**CHST5 – Carbohydrate sulfotransferase 5, Homo sapiens**

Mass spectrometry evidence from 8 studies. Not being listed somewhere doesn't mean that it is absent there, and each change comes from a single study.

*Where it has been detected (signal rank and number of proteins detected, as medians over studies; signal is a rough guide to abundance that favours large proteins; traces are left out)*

• intestine [#1300 of 2600 (1 study)]
• jejunal mucosa [#2300 of 6400 (1 study)]
• jejunal enterocytes [#2600 of 6200 (1 study)]
• colon organoids [#3200 of 7500 (1 study)]
• colorectal tumor [#4200 of 10000 (1 study)]
• colon goblet cells [#3500 of 6800 (1 study)]
• transplanted colon organoids [#3500 of 6700 (1 study)]
• intestinal organoid monolayers (Homo sapiens with microbial community) [#3900 of 6300 (1 study)]

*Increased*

• basal-out suspension culture vs Matrigel culture, both in differentiation medium for 6 days [human jejunal enteroids derived from adult stem cells]: quantified only in Basal-out enteroids (n=4)
• apical-out suspension culture vs Matrigel culture, both in differentiation medium for 6 days [human jejunal enteroids derived from adult stem cells]: quantified only in Apical-out enteroids (n=4)
• signet ring carcinoma cells vs non-cancerous epithelial cells [laser-microdissected cells from formalin-fixed prostate tissue of a patient with signet ring cell carcinoma]: quantified only in signet ring cells (n=3)

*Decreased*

• colon tumour vs non-tumour mucosa [extracellular vesicles isolated from the interstitium of human colon tissue]: 3.5x (n=10)
• colorectal cancer tumor vs adjacent normal tissue [colon tissue from colorectal cancer patients]: 1.6x (n=45)